# Glycoursodeoxycholic acid sulfate

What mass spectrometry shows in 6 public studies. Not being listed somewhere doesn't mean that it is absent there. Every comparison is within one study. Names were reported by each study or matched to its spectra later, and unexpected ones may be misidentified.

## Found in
  blood plasma (Homo sapiens): 5 studies
  feces (microbial community with Homo sapiens): 1 study

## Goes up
  melioidosis vs culture-negative suspected infection [blood plasma of adult patients hospitalized with suspected infection and control participants]: 2.4-fold (n=22)

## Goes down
  week 4 vs week 1 after diagnosis [stool of people with primary Clostridioides difficile infection]: 3.6-fold (n=36)